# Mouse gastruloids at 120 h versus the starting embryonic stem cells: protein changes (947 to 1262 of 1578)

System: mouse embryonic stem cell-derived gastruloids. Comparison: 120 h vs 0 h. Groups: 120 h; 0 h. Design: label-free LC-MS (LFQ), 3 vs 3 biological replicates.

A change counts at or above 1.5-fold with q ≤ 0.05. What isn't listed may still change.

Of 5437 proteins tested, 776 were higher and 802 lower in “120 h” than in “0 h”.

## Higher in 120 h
Gene	Accession	Fold
R3hcc1	Q8BSI6	1.8-fold
Magt1	Q9CQY5	1.8-fold
Tbl1x	Q9QXE7	1.8-fold
Txn2	P97493	1.8-fold
Ndufb5	Q9CQH3	1.8-fold
Hs2st1	Q8R3H7	1.8-fold
Emc2	Q9CRD2	1.8-fold
Nek9	Q8K1R7	1.8-fold
Ufc1	Q9CR09	1.8-fold
Asph	Q8BSY0	1.8-fold
Sall2	Q9QX96	1.8-fold
Dhfr	P00375	1.8-fold
Hadh	Q61425	1.8-fold
Rwdd1	Q9CQK7	1.8-fold
Cpd	O89001	1.8-fold
Dennd6a	Q8BH65	1.8-fold
Plch1	Q4KWH5	1.8-fold
Hnrnpa2b1	O88569	1.8-fold
Pycr1	Q922W5	1.8-fold
Pitrm1	Q8K411	1.8-fold
Commd7	Q8BG94	1.8-fold
Snx1	Q9WV80	1.8-fold
Mpdz	Q8VBX6	1.8-fold
Cks1b	P61025	1.8-fold
Igf1r	Q60751	1.8-fold
Acox1	Q9R0H0	1.8-fold
P4ha1	Q60715	1.8-fold
Paip1	F6Y616	1.8-fold
Rfx3	P48381	1.8-fold
Agpat1	O35083	1.8-fold
Ogfod3	Q9D136	1.8-fold
Nedd4	P46935	1.8-fold
Zkscan3	Q91VW9	1.8-fold
Irgq	Q8VIM9	1.8-fold
Mapkapk2	P49138	1.8-fold
Ncoa2	Q61026	1.8-fold
Creb1	Q01147	1.8-fold
Tubb5	P99024	1.8-fold
Dync1li2	Q6PDL0	1.8-fold
Camlg	P49070	1.8-fold
Pitpnc1	Q8K4R4	1.8-fold
Cep97	Q9CZ62	1.8-fold
Cdca7l	Q922M5	1.8-fold
Nrf1	Q9WU00	1.7-fold
Eci2	Q9WUR2	1.7-fold
Ppt2	O35448	1.7-fold
Phpt1	Q9DAK9	1.7-fold
Map3k20	Q9ESL4	1.7-fold
Timm21	Q8CCM6	1.7-fold
Tlk1	Q8C0V0	1.7-fold
Ovca2	Q9D7E3	1.7-fold
Spart	Q8R1X6	1.7-fold
Surf4	Q64310	1.7-fold
Gpx7	Q99LJ6	1.7-fold
Ints14	Q8R3P6	1.7-fold
Smad4	P97471	1.7-fold
Kat5	Q8CHK4	1.7-fold
Pimreg	Q8BFY7	1.7-fold
Yipf5	Q9EQQ2	1.7-fold
Dcakd	Q8BHC4	1.7-fold
Tpbg	Q9Z0L0	1.7-fold
Tbp/Tbpl2	P29037	1.7-fold
Top1	Q04750	1.7-fold
Rpl22l1	Q9D7S7	1.7-fold
Anapc2	Q8BZQ7	1.7-fold
Nsmce3	Q9CPR8	1.7-fold
Elp4	Q9ER73	1.7-fold
Fndc3a	Q8BX90	1.7-fold
Elp5	Q99L85	1.7-fold
Sfpq	Q8VIJ6	1.7-fold
Trmt112	Q9DCG9	1.7-fold
Emc3	Q99KI3	1.7-fold
Dctn3	Q9Z0Y1	1.7-fold
Ppp4r3b	Q922R5	1.7-fold
Tm9sf3	Q9ET30	1.7-fold
Smad5	P97454	1.7-fold
Hnrnpr	Q8VHM5	1.7-fold
H1-5	P43276	1.7-fold
Elovl5	Q8BHI7	1.7-fold
Hnrnpa1	P49312	1.7-fold
Fkbp3	Q62446	1.7-fold
Msmo1	Q9CRA4	1.7-fold
Klc1	Q5UE59	1.7-fold
Ago1	Q8CJG1	1.7-fold
Echs1	Q8BH95	1.7-fold
Dnajc24	Q91ZF0	1.7-fold
Bpnt2	Q80V26	1.7-fold
Arfgap2	Q99K28	1.7-fold
Mocs3	A2BDX3	1.7-fold
Purb	O35295	1.7-fold
Clns1a	Q61189	1.7-fold
Galnt7	Q80VA0	1.7-fold
Erp44	Q9D1Q6	1.7-fold
Pck2	Q8BH04	1.7-fold
Npc2	Q9Z0J0	1.7-fold
Tmed4	Q8R1V4	1.7-fold
Arhgap35	Q91YM2	1.7-fold
Mdp1	Q9D967	1.7-fold
Recql	Q9Z129	1.7-fold
Gtf3c5	Q8R2T8	1.7-fold
Psmb5	O55234	1.7-fold
Hmgb1	P63158	1.7-fold
Fubp1	Q91WJ8	1.7-fold
Glyr1	Q922P9	1.7-fold
Polr3k	Q9CQZ7	1.7-fold
Poc1a	Q8JZX3	1.7-fold
Erlin2	Q8BFZ9	1.7-fold
Pea15	Q62048	1.7-fold
Snrnp27	Q8K194	1.7-fold
Dpp9	Q8BVG4	1.7-fold
Fip1l1	Q9D824	1.7-fold
Coq6	Q8R1S0	1.7-fold
Ganab	A1A4T2	1.7-fold
Adnp	Q9Z103	1.7-fold
Pold3	Q9EQ28	1.7-fold
Slc27a4	Q91VE0	1.7-fold
Phf14	Q9D4H9	1.7-fold
Ndufb9	Q9CQJ8	1.7-fold
Tp53bp2	Q8CG79	1.7-fold
Calu	O35887	1.7-fold
Slc30a7	Q9JKN1	1.7-fold
Fnta	Q61239	1.7-fold
Hlcs	Q920N2	1.7-fold
Ank3	W6PPR4	1.7-fold
Ttc9c	Q810A3	1.7-fold
Tubgcp2	Q921G8	1.7-fold
Arid4b	A2CG63	1.7-fold
Samd1	D3YXK1	1.7-fold
Pafah1b1	P63005	1.7-fold
Cyhr1	Q9QXA1	1.7-fold
Pgrmc1	O55022	1.7-fold
Spcs1	Q9D958	1.7-fold
Snrpc	Q62241	1.7-fold
Armcx3	Q8BHS6	1.6-fold
Fkbp2	P45878	1.6-fold
Dock7	Q8R1A4	1.6-fold
Alg11	Q3TZM9	1.6-fold
Znf687	Q9D2D7	1.6-fold
Yeats2	Q3TUF7	1.6-fold
Znf207	Q9JMD0	1.6-fold
Hnrnpm	Q9D0E1	1.6-fold
Prkaca	P05132	1.6-fold
Gstm5	P48774	1.6-fold
Fth1	P09528	1.6-fold
Rbm10	Q99KG3	1.6-fold
Tmem237	Q3V0J1	1.6-fold
Gnpda2	Q9CRC9	1.6-fold
Dyrk1a	Q61214	1.6-fold
Mtmr2	Q9Z2D1	1.6-fold
Mrpl27	Q99N92	1.6-fold
Ndufs2	Q91WD5	1.6-fold
Rufy1	Q8BIJ7	1.6-fold
Spcs2	Q9CYN2	1.6-fold
Dhdh	Q9DBB8	1.6-fold
Q922M7	Q922M7	1.6-fold
Gla	P51569	1.6-fold
Nenf	Q9CQ45	1.6-fold
Dr1	Q91WV0	1.6-fold

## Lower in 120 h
Gene	Accession	Fold
Gpn1	Q8VCE2	1.9-fold
Ehd4	Q9EQP2	1.9-fold
Enoph1	Q8BGB7	1.9-fold
Eif4e2	Q0P688	1.9-fold
Gldc	Q91W43	1.9-fold
Mkrn1	Q8C5B6	1.9-fold
Arhgap21	Q6DFV3	1.9-fold
Znf143	O70230	1.9-fold
Mrps33	Q9D2R8	1.9-fold
Cemip2	Q5FWI3	1.9-fold
Tubb3	Q9ERD7	1.9-fold
Sh3bp4	Q921I6	1.9-fold
Gm6710	A2ART0	1.9-fold
Znf568	E9PYI1	1.9-fold
Pstk	Q8BP74	1.9-fold
Crlf3	Q9Z2L7	1.9-fold
Iqgap1	Q9JKF1	1.9-fold
Fbxo28	Q8BIG4	1.9-fold
Tmem41b	Q8K1A5	1.9-fold
Arih2	Q9Z1K6	1.9-fold
Zng1	Q8VEH6	1.9-fold
Timm17a	Q9Z0V8	1.9-fold
Glud1	P26443	1.9-fold
Arhgap11a	Q80Y19	1.9-fold
Gm2a	Q60648	1.9-fold
Usp9x	P70398	1.9-fold
Acsl1	P41216	1.9-fold
Nat9	Q3UG98	1.9-fold
Actc1/Actg2/Acta2	P68033	1.9-fold
Cdc20	Q9JJ66	1.9-fold
Actn4	P57780	1.9-fold
Stat1	P42225	1.9-fold
Nefl	P08551	1.9-fold
Fam169a	Q5XG69	1.9-fold
Kpna2	P52293	1.9-fold
G3bp2	P97379	1.9-fold
Uxt	Q9WTZ0	1.9-fold
Sde2	Q8K1J5	1.9-fold
Flnc	Q8VHX6	1.8-fold
Fam83d	Q9D7I8	1.8-fold
Hells	Q60848	1.8-fold
Tbc1d10a	P58802	1.8-fold
Podxl	Q9R0M4	1.8-fold
Rab11fip1	Q9D620	1.8-fold
Esco2	Q8CIB9	1.8-fold
Srfbp1	Q9CZ91	1.8-fold
Msh6	P54276	1.8-fold
Camsap3	Q80VC9	1.8-fold
Dnajc8	Q6NZB0	1.8-fold
Twf2	Q9Z0P5	1.8-fold
Lamc1	F8VQJ3	1.8-fold
Rest	Q8VIG1	1.8-fold
Aasdhppt	Q9CQF6	1.8-fold
Necap1	Q9CR95	1.8-fold
Nub1	P54729	1.8-fold
Wnk1	P83741	1.8-fold
Tpm2	Q6PJ18	1.8-fold
Rab23	P35288	1.8-fold
Zfp809	G3X9G7	1.8-fold
Golga4	Q91VW5	1.8-fold
Hspa2	P17156	1.8-fold
Slc35f2	Q7TML3	1.8-fold
Diaph1	O08808	1.8-fold
Dennd4c	A6H8H2	1.8-fold
Ccnt2	Q7TQK0	1.8-fold
Mpp1	P70290	1.8-fold
Gemin2	Q9CQQ4	1.8-fold
Rab3ip	Q68EF0	1.8-fold
Rock2	P70336	1.8-fold
Kyat3	Q71RI9	1.8-fold
Slc4a7	F8VQC9	1.8-fold
Cers5	Q9D6K9	1.8-fold
Pgm2	Q7TSV4	1.8-fold
Aktip	Q64362	1.8-fold
Nufip2	Q5F2E7	1.8-fold
Serpinb6	Q60854	1.8-fold
Ppm1b	P36993	1.8-fold
Mtfr1l	Q9CWE0	1.8-fold
Uaca	Q8CGB3	1.8-fold
Rbpms	Q9WVB0	1.8-fold
Gnl3l	Q6PGG6	1.8-fold
Edrf1	Q6GQV7	1.8-fold
Rps4l	Q3V1Z5	1.8-fold
Yrdc	Q3U5F4	1.8-fold
Mbnl2/Mbnl1	Q8C181	1.8-fold
Mgst3	Q9CPU4	1.8-fold
Chek2	Q9Z265	1.8-fold
Got1	P05201	1.8-fold
Macf1	Q9QXZ0	1.8-fold
Wnk3	Q80XP9	1.8-fold
Uchl3/Uchl4	Q9JKB1	1.8-fold
Kif11	Q6P9P6	1.8-fold
Abcb10	Q9JI39	1.8-fold
Ubr2	Q6WKZ8	1.8-fold
Atp5if1	O35143	1.8-fold
Ybx3	Q9JKB3	1.8-fold
Trip11	E9Q512	1.8-fold
Pald1	P70261	1.8-fold
Atrx	Q61687	1.8-fold
Nectin2	P32507	1.7-fold
Coa6	Q8BGD8	1.7-fold
Lrch4	Q921G6	1.7-fold
Ppp1r12a	Q9DBR7	1.7-fold
Ppp1r2	Q9DCL8	1.7-fold
Dlgap5	Q8K4R9	1.7-fold
Fbxo22	Q78JE5	1.7-fold
Cenpf	E9Q3P4	1.7-fold
Lyar	Q08288	1.7-fold
Pxn	Q8VI36	1.7-fold
Rab3gap1	Q80UJ7	1.7-fold
Cdc37l1	Q9CZP7	1.7-fold
Srpk1	O70551	1.7-fold
Arhgap19	Q8BRH3	1.7-fold
Abcc1	O35379	1.7-fold
Dock5	B2RY04	1.7-fold
Mtrr	Q8C1A3	1.7-fold
Dnaaf10	Q8BGF3	1.7-fold
Pura	P42669	1.7-fold
Bag3	Q9JLV1	1.7-fold
Smpdl3b	P58242	1.7-fold
Suz12	Q80U70	1.7-fold
Arln	Q99M08	1.7-fold
Sugt1	Q9CX34	1.7-fold
Yes1	Q04736	1.7-fold
Arpc1b	Q9WV32	1.7-fold
Snupn	Q80W37	1.7-fold
Eif4ebp1	Q60876	1.7-fold
Hexb	P20060	1.7-fold
Tfrc	Q62351	1.7-fold
Rybp	Q8CCI5	1.7-fold
Kif22	Q3V300	1.7-fold
Helz	Q6DFV5	1.7-fold
Slc12a7	Q9WVL3	1.7-fold
Lamtor3	O88653	1.7-fold
Uchl1	Q9R0P9	1.7-fold
Crbn	Q8C7D2	1.7-fold
Ywhag	P61982	1.7-fold
Tpx2	A2APB8	1.7-fold
Cdca2	Q14B71	1.7-fold
Dab2ip	Q3UHC7	1.7-fold
Anxa5	P48036	1.7-fold
Pdxk	Q8K183	1.7-fold
Zfc3h1	B2RT41	1.7-fold
Tarbp2	P97473	1.7-fold
Dnm1l	Q3U4P3	1.7-fold
Vps37a	Q8CHS8	1.7-fold
Itpr3	P70227	1.7-fold
Ciapin1	Q8WTY4	1.7-fold
Gfpt2	Q9Z2Z9	1.7-fold
Ctnnal1	O88327	1.7-fold
Sik3	Q6P4S6	1.7-fold
Bcas3	Q8CCN5	1.7-fold
Bub1b	Q9Z1S0	1.7-fold
Dalrd3	Q6PJN8	1.7-fold
Fra10ac1	Q8BP78	1.7-fold
Top2a	Q01320	1.7-fold
Sntb2	Q61235	1.7-fold
Psme4	Q5SSW2	1.7-fold